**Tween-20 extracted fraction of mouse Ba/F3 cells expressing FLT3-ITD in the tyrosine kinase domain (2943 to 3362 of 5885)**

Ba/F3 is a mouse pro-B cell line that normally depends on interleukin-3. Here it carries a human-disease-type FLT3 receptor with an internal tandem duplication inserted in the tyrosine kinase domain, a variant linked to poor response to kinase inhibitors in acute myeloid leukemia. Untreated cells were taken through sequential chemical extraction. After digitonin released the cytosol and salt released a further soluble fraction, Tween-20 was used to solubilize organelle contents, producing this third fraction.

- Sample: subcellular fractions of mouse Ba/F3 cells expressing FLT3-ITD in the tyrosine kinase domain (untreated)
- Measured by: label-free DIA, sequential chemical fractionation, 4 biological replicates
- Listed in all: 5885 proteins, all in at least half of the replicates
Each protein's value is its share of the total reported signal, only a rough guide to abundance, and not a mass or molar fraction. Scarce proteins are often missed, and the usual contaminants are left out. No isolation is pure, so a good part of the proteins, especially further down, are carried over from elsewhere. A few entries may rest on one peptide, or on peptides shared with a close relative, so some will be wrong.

| gene | accession | abundance (ppm) | detected in |
| --- | --- | --- | --- |
| Znf830 | Q8R1N0 | 20 | 4/4 |
| Ubxn7 | Q6P5G6 | 20 | 3/4 |
| Ythdf3 | Q8BYK6 | 20 | 4/4 |
| Nelfa | Q8BG30 | 20 | 3/4 |
| Tap2 | P36371 | 20 | 3/4 |
| Cryzl1 | Q921W4 | 20 | 4/4 |
| Tyms | P07607 | 20 | 4/4 |
| Lxn | P70202 | 20 | 4/4 |
| Jade3 | Q6IE82 | 20 | 3/4 |
| Trappc11 | B2RXC1 | 20 | 4/4 |
| Lrba | Q9ESE1 | 20 | 4/4 |
| Mapkbp1 | Q6NS57 | 20 | 3/4 |
| Naa10 | Q9QY36 | 20 | 4/4 |
| Pus7 | Q91VU7 | 20 | 4/4 |
| Sin3a | Q60520 | 20 | 4/4 |
| Tfb1m | Q8JZM0 | 20 | 3/4 |
| Crat | P47934 | 20 | 3/4 |
| Ergic3 | Q9CQE7 | 20 | 4/4 |
| Dnph1 | Q80VJ3 | 20 | 4/4 |
| Psmb10 | O35955 | 20 | 4/4 |
| Cant1 | Q8VCF1 | 20 | 3/4 |
| Gigyf2 | Q6Y7W8 | 20 | 4/4 |
| Abcf2 | Q99LE6 | 20 | 4/4 |
| Ostc | Q78XF5 | 20 | 3/4 |
| Srpk1 | O70551 | 20 | 4/4 |
| Cdc73 | Q8JZM7 | 20 | 4/4 |
| Tomm34 | Q9CYG7 | 20 | 4/4 |
| Ube2t | Q9CQ37 | 20 | 4/4 |
| Pyroxd2 | Q3U4I7 | 20 | 3/4 |
| Akap1 | O08715 | 20 | 4/4 |
| Mtrf1l | Q8BJU9 | 20 | 3/4 |
| Kiaa2013 | Q91X21 | 20 | 3/4 |
| Cd82 | P40237 | 20 | 3/4 |
| Emc4 | Q9CZX9 | 20 | 3/4 |
| Hgh1 | Q8C3I8 | 20 | 4/4 |
| Nubp2 | Q9R061 | 20 | 4/4 |
| Setd1a | E9PYH6 | 20 | 4/4 |
| Larp4b | Q6A0A2 | 20 | 4/4 |
| Iah1 | Q9DB29 | 20 | 4/4 |
| Stx6 | Q9JKK1 | 20 | 4/4 |
| Cox7c | P17665 | 20 | 3/4 |
| Ppil2 | Q9D787 | 20 | 4/4 |
| Actr1b | Q8R5C5 | 20 | 4/4 |
| Tom1l1 | Q923U0 | 20 | 4/4 |
| Hook3 | Q8BUK6 | 20 | 4/4 |
| Mrgbp | Q9DAT2 | 20 | 3/4 |
| Chmp3 | Q9CQ10 | 20 | 4/4 |
| Smarca4 | Q3TKT4 | 20 | 4/4 |
| Brcc3 | P46737 | 20 | 4/4 |
| Slmap | Q3URD3 | 20 | 4/4 |
| Rad51ap1 | Q8C551 | 20 | 4/4 |
| Nip7 | Q9CXK8 | 20 | 4/4 |
| Nudcd1 | Q6PIP5 | 20 | 4/4 |
| Mrpl53 | Q9D1H8 | 20 | 3/4 |
| Sbds | P70122 | 20 | 3/4 |
| Tal1 | P22091 | 20 | 4/4 |
| Gsdmdc1 | Gsdmdc1 | 20 | 4/4 |
| Ube2s | Q921J4 | 20 | 4/4 |
| Setd2 | E9Q5F9 | 20 | 4/4 |
| Pelo | Q80X73 | 20 | 4/4 |
| Pdlim2 | Q8R1G6 | 20 | 4/4 |
| Dnmt1 | P13864 | 20 | 4/4 |
| Gpkow | Q56A08 | 20 | 4/4 |
| Cdkn2aip | Q8BI72 | 20 | 3/4 |
| Trip13 | Q3UA06 | 20 | 4/4 |
| Ythdf1 | P59326 | 20 | 4/4 |
| Wars2 | Q9CYK1 | 19 | 3/4 |
| Mdp1 | Q9D967 | 19 | 4/4 |
| Tmem230 | Q8CIB6 | 19 | 4/4 |
| Thoc5 | Q8BKT7 | 19 | 3/4 |
| Unc45a | Q99KD5 | 19 | 4/4 |
| Ecsit | Q9QZH6 | 19 | 3/4 |
| Atg7 | Q9D906 | 19 | 4/4 |
| Vps28 | Q9D1C8 | 19 | 4/4 |
| Eif1ad | Q3THJ3 | 19 | 4/4 |
| Mob2 | Q8VI63 | 19 | 4/4 |
| Magt1 | Q9CQY5 | 19 | 3/4 |
| Pnpo | Q91XF0 | 19 | 4/4 |
| Rock1 | P70335 | 19 | 4/4 |
| Polr1c | P52432 | 19 | 4/4 |
| Mrps36 | Mrps36 | 19 | 3/4 |
| Acp2 | P24638 | 19 | 3/4 |
| Rtf1 | A2AQ19 | 19 | 4/4 |
| Cdk7 | Q03147 | 19 | 4/4 |
| Gatc | Q8CBY0 | 19 | 3/4 |
| Mrpl44 | Q9CY73 | 19 | 3/4 |
| Drg2 | Q9QXB9 | 19 | 4/4 |
| IntS13 | Q8QZV7 | 19 | 4/4 |
| Atp6v1d | P57746 | 19 | 4/4 |
| Ccna2 | P51943 | 19 | 4/4 |
| Serinc3 | Q9QZI9 | 19 | 3/4 |
| Rlim | Q9WTV7 | 19 | 4/4 |
| Itprip | Q3TNL8 | 19 | 3/4 |
| Pole4 | Q9CQ36 | 19 | 4/4 |
| Cul2 | Q9D4H8 | 19 | 4/4 |
| Map2k2 | Q63932 | 19 | 4/4 |
| Trmt11 | Q9CWH5 | 19 | 4/4 |
| Paip2 | Q9D6V8 | 19 | 4/4 |
| Lancl1 | O89112 | 19 | 4/4 |
| Kcnab2 | P62482 | 19 | 4/4 |
| EEF1AKNMT | EEF1AKNMT | 19 | 4/4 |
| Chd1 | P40201 | 19 | 3/4 |
| Ciao1 | Q99KN2 | 19 | 4/4 |
| Ftsj3 | Q9DBE9 | 19 | 4/4 |
| Nde1 | Q9CZA6 | 19 | 4/4 |
| Cxxc1 | Q9CWW7 | 19 | 4/4 |
| Eif2b2 | Q99LD9 | 19 | 4/4 |
| Ago2 | Q8CJG0 | 19 | 4/4 |
| Recql5 | Q8VID5 | 19 | 4/4 |
| Riox1 | Q9JJF3 | 19 | 4/4 |
| Esf1 | Q3V1V3 | 19 | 4/4 |
| Nudt1 | P53368 | 19 | 4/4 |
| Plekha2 | Q9ERS5 | 19 | 4/4 |
| Cyc1 | Q9D0M3 | 19 | 3/4 |
| Stk11 | Q9WTK7 | 19 | 3/4 |
| Sorbs1 | Q62417 | 19 | 4/4 |
| Ndrg3 | Q9QYF9 | 19 | 4/4 |
| Fhit | O89106 | 19 | 4/4 |
| 0610012G03Rik | 0610012G03Rik | 19 | 3/4 |
| S100a13 | P97352 | 19 | 4/4 |
| Mrpl16 | Q99N93 | 19 | 3/4 |
| Rnf40 | Q3U319 | 19 | 4/4 |
| Stard7 | Q8R1R3 | 19 | 4/4 |
| Nisch | Q80TM9 | 19 | 4/4 |
| Rif1 | Q6PR54 | 19 | 4/4 |
| Bicd2 | Q921C5 | 19 | 4/4 |
| Nifk | Q91VE6 | 19 | 4/4 |
| Snrnp27 | Q8K194 | 19 | 3/4 |
| Far2 | Q7TNT2 | 19 | 4/4 |
| Alkbh5 | Q3TSG4 | 19 | 4/4 |
| Nup205 | Nup205 | 19 | 4/4 |
| Ezh2 | Q61188 | 19 | 4/4 |
| Efl1 | Q8C0D5 | 19 | 4/4 |
| Tmem237 | Q3V0J1 | 19 | 3/4 |
| Ppil3 | Q9D6L8 | 19 | 4/4 |
| Ahcyl2 | Q68FL4 | 19 | 4/4 |
| Dscr3 | Dscr3 | 19 | 4/4 |
| Txndc16 | Q7TN22 | 19 | 4/4 |
| Pclaf | Q9CQX4 | 19 | 4/4 |
| Vta1 | Q9CR26 | 19 | 4/4 |
| Rps6ka1 | P18653 | 19 | 4/4 |
| Yipf4 | Q8C407 | 19 | 3/4 |
| Ubac2 | Q8R1K1 | 19 | 3/4 |
| Ngly1 | Q9JI78 | 19 | 4/4 |
| Bin3 | Q9JI08 | 19 | 4/4 |
| Usp47 | Q8BY87 | 19 | 4/4 |
| Cd37 | Q61470 | 19 | 4/4 |
| Jup | Q02257 | 19 | 4/4 |
| Mbnl1 | Q9JKP5 | 19 | 4/4 |
| Ndufb7 | Q9CR61 | 19 | 4/4 |
| Wdr41 | Q3UDP0 | 19 | 4/4 |
| Cdc123 | Q8CII2 | 19 | 4/4 |
| Mpzl1 | Q3TEW6 | 19 | 3/4 |
| Uba5 | Q8VE47 | 19 | 4/4 |
| Nmral1 | Q8K2T1 | 18 | 4/4 |
| Mrpl28 | Q9D1B9 | 18 | 3/4 |
| Papss1 | Q60967 | 18 | 3/4 |
| Reps1 | O54916 | 18 | 4/4 |
| Dna2 | Q6ZQJ5 | 18 | 4/4 |
| Ppp1r21 | Q3TDD9 | 18 | 3/4 |
| Rabif | Q91X96 | 18 | 4/4 |
| Fndc3a | Q8BX90 | 18 | 3/4 |
| Thoc2 | B1AZI6 | 18 | 4/4 |
| Metap1 | Q8BP48 | 18 | 4/4 |
| Cuedc2 | Q9CXX9 | 18 | 4/4 |
| Rictor | Q6QI06 | 18 | 4/4 |
| Actb | P60710 | 18 | 4/4 |
| Tamm41 | Q3TUH1 | 18 | 3/4 |
| Atp2b2 | Q9R0K7 | 18 | 4/4 |
| Rnf13 | O54965 | 18 | 3/4 |
| Arih1 | Q9Z1K5 | 18 | 4/4 |
| Pxn | Q8VI36 | 18 | 4/4 |
| Kif15 | Q6P9L6 | 18 | 4/4 |
| Nsl1 | Q8K305 | 18 | 4/4 |
| Znf593 | Q9DB42 | 18 | 4/4 |
| Babam2 | Q8K3W0 | 18 | 4/4 |
| Mgme1 | Q9CXC3 | 18 | 3/4 |
| Zmym2 | Q9CU65 | 18 | 3/4 |
| Nek6 | Q9ES70 | 18 | 3/4 |
| Sugp1 | Q8CH02 | 18 | 3/4 |
| Bst2 | Q8R2Q8 | 18 | 3/4 |
| Golt1b | Q9CR60 | 18 | 4/4 |
| Rbm27 | Q5SFM8 | 18 | 4/4 |
| Arhgap45 | Q3TBD2 | 18 | 4/4 |
| Ube2g2 | P60605 | 18 | 4/4 |
| Exosc4 | Q921I9 | 18 | 4/4 |
| Stat3 | P42227 | 18 | 4/4 |
| Oga | Q9EQQ9 | 18 | 4/4 |
| Prorsd1 | Q9D820 | 18 | 4/4 |
| Tmem192 | Q9CXT7 | 18 | 3/4 |
| Exosc2 | Q8VBV3 | 18 | 4/4 |
| Slc25a31 | Q3V132 | 18 | 3/4 |
| Tmc5 | Q32NZ6 | 18 | 4/4 |
| Atxn7l3b | Q3UD01 | 18 | 3/4 |
| Cemip2 | Q5FWI3 | 18 | 3/4 |
| Pex14 | Q9R0A0 | 18 | 3/4 |
| Arglu1 | Q3UL36 | 18 | 3/4 |
| Exoc7 | O35250 | 18 | 4/4 |
| Gtf3c3 | Gtf3c3 | 18 | 4/4 |
| Spc24 | Q9D083 | 18 | 4/4 |
| Farsb | Q9WUA2 | 18 | 4/4 |
| Washc4 | Q3UMB9 | 18 | 4/4 |
| Ints7 | Q7TQK1 | 18 | 3/4 |
| Rpp14 | Q9CQH8 | 18 | 3/4 |
| Hexim1 | Q8R409 | 18 | 4/4 |
| Itfg1 | Q99KW9 | 18 | 4/4 |
| Mrpl34 | Q99N91 | 18 | 3/4 |
| Sh3kbp1 | Q8R550 | 18 | 4/4 |
| Gpr107 | Q8BUV8 | 18 | 3/4 |
| Tbk1 | Q9WUN2 | 18 | 4/4 |
| Mrrf | Q9D6S7 | 18 | 3/4 |
| Pik3c3 | Q6PF93 | 18 | 4/4 |
| Itpr2 | Q9Z329 | 18 | 3/4 |
| Agk | Q9ESW4 | 18 | 2/4 |
| Unc13d | B2RUP2 | 18 | 4/4 |
| Abraxas1 | Q8BPZ8 | 18 | 3/4 |
| Osbpl11 | Q8CI95 | 18 | 4/4 |
| Twf1 | Q91YR1 | 18 | 4/4 |
| Mavs | Q8VCF0 | 18 | 4/4 |
| Kxd1 | Q80XH1 | 18 | 3/4 |
| Tfip11 | Q9ERA6 | 18 | 4/4 |
| Zyx | Q62523 | 18 | 4/4 |
| Jtb | O88824 | 18 | 4/4 |
| Aimp2 | Q8R010 | 18 | 4/4 |
| Exosc1 | Q9DAA6 | 18 | 4/4 |
| Cog8 | Q9JJA2 | 18 | 4/4 |
| Rnf5 | O35445 | 18 | 3/4 |
| Atp5md | Atp5md | 18 | 3/4 |
| Fli1 | P26323 | 18 | 4/4 |
| Fam76b | Q80XP8 | 18 | 4/4 |
| Plekha5 | Plekha5 | 18 | 4/4 |
| Slc4a2 | P13808 | 18 | 3/4 |
| Ano6 | Q6P9J9 | 18 | 3/4 |
| Prmt6 | Q6NZB1 | 18 | 4/4 |
| Ppwd1 | Q8CEC6 | 18 | 4/4 |
| Ptprs | B0V2N1 | 18 | 3/4 |
| Rad54l2 | Q99NG0 | 18 | 4/4 |
| Smad4 | P97471 | 18 | 4/4 |
| Prkca | P20444 | 18 | 4/4 |
| Atg2b | Q80XK6 | 18 | 4/4 |
| Mapk12 | O08911 | 18 | 4/4 |
| Apc2 | Q9Z1K7 | 17 | 4/4 |
| Trim32 | Q8CH72 | 17 | 4/4 |
| Emc7 | Q9EP72 | 17 | 3/4 |
| Xpo7 | Q9EPK7 | 17 | 4/4 |
| Fnbp4 | Q6ZQ03 | 17 | 3/4 |
| Dynlrb1 | P62627 | 17 | 4/4 |
| Gtf3c4 | Q8BMQ2 | 17 | 4/4 |
| Nelfb | Q8C4Y3 | 17 | 4/4 |
| Pik3cd | O35904 | 17 | 3/4 |
| Hspbp1 | Q99P31 | 17 | 4/4 |
| Grm5 | Q3UVX5 | 17 | 4/4 |
| Uqcc2 | Q9CQY6 | 17 | 3/4 |
| Ncoa5 | Q91W39 | 17 | 3/4 |
| Evi2a | P20934 | 17 | 3/4 |
| Col6a3 | Col6a3 | 17 | 3/4 |
| Stx16 | Q8BVI5 | 17 | 4/4 |
| Ctdnep1 | Q3TP92 | 17 | 4/4 |
| Entpd6 | Q3U0P5 | 17 | 3/4 |
| Klc2 | O88448 | 17 | 4/4 |
| Gtf2e2 | Q9D902 | 17 | 4/4 |
| Stk10 | O55098 | 17 | 4/4 |
| Rprd2 | Q6NXI6 | 17 | 4/4 |
| Itga6 | Q61739 | 17 | 4/4 |
| Tradd | Q3U0V2 | 17 | 4/4 |
| Zw10 | O54692 | 17 | 4/4 |
| Uhrf1bp1l | Uhrf1bp1l | 17 | 4/4 |
| Dvl2 | Q60838 | 17 | 4/4 |
| Rfc1 | P35601 | 17 | 4/4 |
| Tomm22 | Q9CPQ3 | 17 | 4/4 |
| P2rx4 | Q9JJX6 | 17 | 3/4 |
| Kif2a | P28740 | 17 | 4/4 |
| Trim9 | Q8C7M3 | 17 | 4/4 |
| Trappc1 | Q5NCF2 | 17 | 4/4 |
| 1700037H04Rik | 1700037H04Rik | 17 | 3/4 |
| Git2 | Q9JLQ2 | 17 | 4/4 |
| Col15a1 | O35206 | 17 | 2/4 |
| Vmp1 | Q99KU0 | 17 | 3/4 |
| Pold2 | O35654 | 17 | 4/4 |
| Dnmbp | Q6TXD4 | 17 | 3/4 |
| Hspa2 | P17156 | 17 | 4/4 |
| Vps13d | Vps13d | 17 | 3/4 |
| Stom | P54116 | 17 | 3/4 |
| Tmed8 | Q3UHI4 | 17 | 4/4 |
| Prim2 | P33610 | 17 | 4/4 |
| Ccdc43 | Q9CR29 | 17 | 4/4 |
| 2310050C09Rik | 2310050C09Rik | 17 | 3/4 |
| Mrpl48 | Q8JZS9 | 17 | 3/4 |
| Pde6d | O55057 | 17 | 4/4 |
| Selenon | D3Z2R5 | 17 | 3/4 |
| Mcrip1 | Q3UGS4 | 17 | 4/4 |
| Mrpl15 | Q9CPR5 | 17 | 3/4 |
| Atpaf1 | Q811I0 | 17 | 4/4 |
| Cfap20 | Q8BTU1 | 17 | 4/4 |
| Trappc12 | Q8K2L8 | 17 | 4/4 |
| Mdc1 | Q5PSV9 | 17 | 3/4 |
| Slc9a1 | Q61165 | 17 | 3/4 |
| Exosc10 | P56960 | 17 | 4/4 |
| Ppp1r14b | Q62084 | 17 | 4/4 |
| Dera | Q91YP3 | 17 | 4/4 |
| Eif4g3 | Q80XI3 | 17 | 4/4 |
| Arid4b | A2CG63 | 17 | 3/4 |
| Ddx47 | Q9CWX9 | 17 | 4/4 |
| Fam98a | Q3TJZ6 | 17 | 3/4 |
| Nck2 | O55033 | 17 | 4/4 |
| Ints3 | Q7TPD0 | 17 | 4/4 |
| Ccdc88b | Q4QRL3 | 17 | 4/4 |
| Dido1 | Q8C9B9 | 17 | 4/4 |
| Gapvd1 | Q6PAR5 | 17 | 4/4 |
| Ndc1 | Q8VCB1 | 17 | 3/4 |
| Rcc1l | Q9CYF5 | 17 | 3/4 |
| Ube4b | Q9ES00 | 17 | 4/4 |
| Msmo1 | Q9CRA4 | 17 | 3/4 |
| Slc8a2 | Q8K596 | 17 | 3/4 |
| Pex5 | O09012 | 17 | 4/4 |
| Dok1 | P97465 | 17 | 4/4 |
| Mcmbp | Q8R3C0 | 17 | 4/4 |
| Gpalpp1 | Q69ZC8 | 17 | 4/4 |
| Mta3 | Q924K8 | 17 | 4/4 |
| Pstpip2 | Q99M15 | 17 | 4/4 |
| Coa6 | Q8BGD8 | 17 | 4/4 |
| Srgn | P13609 | 17 | 3/4 |
| Comtd1 | Q8BIG7 | 17 | 3/4 |
| Ap1s3 | Q7TN05 | 17 | 4/4 |
| Acss2 | Q9QXG4 | 17 | 4/4 |
| Engase | Q8BX80 | 17 | 4/4 |
| Ovca2 | Q9D7E3 | 17 | 4/4 |
| Sec63 | Q8VHE0 | 17 | 4/4 |
| Exosc6 | Q8BTW3 | 17 | 4/4 |
| Polr2l | P62876 | 17 | 4/4 |
| Fgl2 | P12804 | 17 | 4/4 |
| Tnfaip8l2 | Q9D8Y7 | 17 | 3/4 |
| Gnl3l | Q6PGG6 | 17 | 4/4 |
| Gsk3b | Q9WV60 | 17 | 4/4 |
| Pet2 | Pet2 | 17 | 4/4 |
| Washc5 | Q8C2E7 | 17 | 4/4 |
| Mrpl13 | Q9D1P0 | 17 | 3/4 |
| Sec62 | Q8BU14 | 17 | 3/4 |
| Rxrb | P28704 | 16 | 4/4 |
| Gna11 | P21278 | 16 | 3/4 |
| Slc6a6 | O35316 | 16 | 3/4 |
| Fbxo38 | Q8BMI0 | 16 | 4/4 |
| Rbm7 | Q9CQT2 | 16 | 4/4 |
| Exoc4 | O35382 | 16 | 4/4 |
| Fbxo22 | Q78JE5 | 16 | 4/4 |
| Spcs1 | Q9D958 | 16 | 3/4 |
| Ripk1 | Q60855 | 16 | 4/4 |
| Mrpl1 | Q99N96 | 16 | 3/4 |
| Pcid2 | Q8BFV2 | 16 | 4/4 |
| Ptpn18 | Q61152 | 16 | 4/4 |
| Abhd12 | Q99LR1 | 16 | 3/4 |
| Ndufs4 | Q9CXZ1 | 16 | 4/4 |
| Stambpl1 | Q76N33 | 16 | 4/4 |
| Ccdc9 | Q8VC31 | 16 | 4/4 |
| Casp7 | P97864 | 16 | 4/4 |
| Rab27b | Q99P58 | 16 | 4/4 |
| Tbl2 | Q9R099 | 16 | 3/4 |
| Mtx2 | O88441 | 16 | 3/4 |
| Ndfip2 | Q91ZP6 | 16 | 3/4 |
| Ppp6r1 | Q7TSI3 | 16 | 4/4 |
| Ttc33 | Q9D6K7 | 16 | 4/4 |
| Pitpnc1 | Q8K4R4 | 16 | 4/4 |
| Junb | P09450 | 16 | 2/4 |
| Lipt2 | Q9D009 | 16 | 3/4 |
| G3bp2 | P97379 | 16 | 4/4 |
| Tap1 | P21958 | 16 | 3/4 |
| Tomm40 | Q9QYA2 | 16 | 3/4 |
| Lrrfip1 | Q3UZ39 | 16 | 4/4 |
| Mapk8 | Q91Y86 | 16 | 4/4 |
| Toe1 | Q9D2E2 | 16 | 4/4 |
| Tor1aip2 | Tor1aip2 | 16 | 4/4 |
| Mrps33 | Q9D2R8 | 16 | 3/4 |
| Mis12 | Q9CY25 | 16 | 4/4 |
| Prim1 | P20664 | 16 | 4/4 |
| Mfap3 | Q922T2 | 16 | 4/4 |
| Atm | Q62388 | 16 | 4/4 |
| Aurkb | O70126 | 16 | 4/4 |
| Mrpl55 | Q9CZ83 | 16 | 3/4 |
| Susd6 | Q8BGE4 | 16 | 3/4 |
| Fbxo6 | Q9QZN4 | 16 | 4/4 |
| Arih2 | Q9Z1K6 | 16 | 4/4 |
| Nup37 | Q9CWU9 | 16 | 4/4 |
| Bet1 | O35623 | 16 | 3/4 |
| Prune1 | Q8BIW1 | 16 | 4/4 |
| Armc8 | Q9DBR3 | 16 | 4/4 |
| Ncf1 | Q09014 | 16 | 4/4 |
| Rragc | Q99K70 | 16 | 4/4 |
| Gdap2 | Q9DBL2 | 16 | 4/4 |
| Pum2 | Q80U58 | 16 | 4/4 |
| Vps18 | Q8R307 | 16 | 4/4 |
| Rnf219 | Rnf219 | 16 | 4/4 |
| Itm2c | Q91VK4 | 16 | 3/4 |
| Olr1 | Q9EQ09 | 16 | 3/4 |
| H2afy | H2afy | 16 | 3/4 |
| Ralgapa1 | Q6GYP7 | 16 | 4/4 |
| Rnf125 | Q9D9R0 | 16 | 3/4 |
| Tcf12 | Q61286 | 16 | 4/4 |
| Mad2l1bp | Q9DCX1 | 16 | 4/4 |
| Plscr3 | Q9JIZ9 | 16 | 4/4 |
| Vrk1 | Q80X41 | 16 | 4/4 |
| Slc39a4 | Q78IQ7 | 16 | 3/4 |
| Nvl | Q9DBY8 | 16 | 3/4 |
| Etfrf1 | Q91V16 | 16 | 3/4 |
| Ints9 | Q8K114 | 16 | 3/4 |
| Pdpk1 | Q9Z2A0 | 16 | 4/4 |
| Med15 | Q924H2 | 16 | 4/4 |
| Dnajc2 | P54103 | 16 | 4/4 |
| Tmem214 | Q8BM55 | 16 | 3/4 |
| Ptprcap | Q64697 | 16 | 4/4 |
| Bckdk | O55028 | 16 | 3/4 |
| Cdk12 | Q14AX6 | 16 | 4/4 |
| Flad1 | Q8R123 | 16 | 4/4 |
| Cstf2t | Q8C7E9 | 16 | 4/4 |
| Ccz1 | Q8C1Y8 | 16 | 4/4 |
| Spast | Q9QYY8 | 16 | 4/4 |
| Clk3 | O35492 | 16 | 3/4 |
| Ndfip1 | Q8R0W6 | 16 | 3/4 |
| Taf15 | Taf15 | 16 | 4/4 |
| Rnf20 | Q5DTM8 | 16 | 4/4 |
| Znrf2 | Q71FD5 | 16 | 4/4 |